**Escherichia coli purR HTH-type transcriptional repressor PurR [P0ACP7]**

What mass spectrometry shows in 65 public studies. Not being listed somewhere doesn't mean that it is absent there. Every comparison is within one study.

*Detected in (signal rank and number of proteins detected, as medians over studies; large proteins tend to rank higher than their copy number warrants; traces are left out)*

* biofilm; #560 of 2100 (2 studies, 500 to 620)
* cultured cells (Escherichia coli with Escherichia virus T7); #730 of 2700 (1 study)
* cultured cells; #630 of 1700 (55 studies, middle half 510 to 790)
* cultured cells (Escherichia coli with Escherichia phage hildybeyeler); #960 of 2400 (1 study)
* cultured cells (Escherichia coli with Piromyces finnis); #800 of 1600 (1 study)
* adhered cells; #680 of 1000 (1 study)
* biofilm (Proteus mirabilis with Escherichia coli); #2600 of 5300 (1 study)
* biofilm (Proteus mirabilis with Escherichia coli with Enterococcus faecalis); #3000 of 5700 (1 study)

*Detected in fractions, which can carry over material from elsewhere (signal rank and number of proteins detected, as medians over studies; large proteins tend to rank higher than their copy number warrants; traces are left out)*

* culture medium (Escherichia phage lambda with Escherichia coli); #300 of 1500 (1 study)
* cultured cells, soluble fraction; #560 of 2100 (1 study)
* cultured cells, insoluble fraction; #560 of 2100 (1 study)

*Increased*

* Escherichia coli clinical strain B36 cells | human serum vs RPMI medium, 2 h | 1.5x (n=6)
* Escherichia coli K-12 cells growing in LB | 90 min outgrowth vs stationary phase (0 min) | 1.8x (n=2)
* Escherichia coli ATCC 25922 grown to early stationary phase in Mueller-Hinton broth | nitroxoline-resistant mutant M10 vs wild type | 1.8x (n=4)
* Escherichia coli BW25113 cells grown anaerobically in LB with nitrate | tusA deletion vs wild type | 1.6x (n=3)
* Escherichia coli BW25113 cells grown anaerobically in LB with nitrate | mnmA deletion vs wild type | 1.6x (n=3)
* human SNU-C5 colorectal cancer cells | EPEC-1 infection (2 h) vs uninfected | 12x (n=2)
* human SNU-C5 colorectal cancer cells | EPEC-2 infection (2 h) vs uninfected | 10x (n=2)
* human SNU-C5 colorectal cancer cells | EPEC-1 TirAA infection (2 h) vs uninfected | 14x (n=2)

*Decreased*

* Escherichia coli K-12 DH5α cells grown in M9LB medium | exponential phase vs lag phase | 1.8x (n=3)
* OOPS interphase (protein-RNA adducts) from UV-cross-linked Escherichia coli K-12 DH5α cells grown in M9LB medium | exponential phase vs lag phase | 1.7x (n=3)
* Escherichia coli K-12 MG1655 cultures in minimal medium | 0.45 mM glyphosate from start (chronic) vs vehicle control | 2.2x (n=3)